## Pseudomonas putida ubiK – Ubiquinone biosynthesis accessory factor UbiK [Q88CE6]

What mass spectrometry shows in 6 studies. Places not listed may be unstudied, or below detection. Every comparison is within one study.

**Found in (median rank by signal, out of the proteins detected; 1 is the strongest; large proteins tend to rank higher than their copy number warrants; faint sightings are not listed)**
  cultured cells  #1100 of 2100 (6 studies, 960 to 2600)

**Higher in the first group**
  L-malate added to D-alanine vs D-alanine alone, in engineered Pseudomonas putida KT2440 strain grown in M9 minimal medium: 1.5-fold (n=3)
  CRISPRi PP_0812+PP_0813+PP_1317 vs control strain, in Pseudomonas putida KT2440 CRISPRi strains engineered for isoprenol production: 1.9-fold (n=3)
  CRISPRi PP_0812+PP_0813 vs control strain, in Pseudomonas putida KT2440 CRISPRi strains engineered for isoprenol production: 1.7-fold (n=3)

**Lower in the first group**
  isoprenol vs no isoprenol, in Pseudomonas putida KT2440 strain HGL0640 cultured in M9 glucose medium: 1.8-fold (n=3)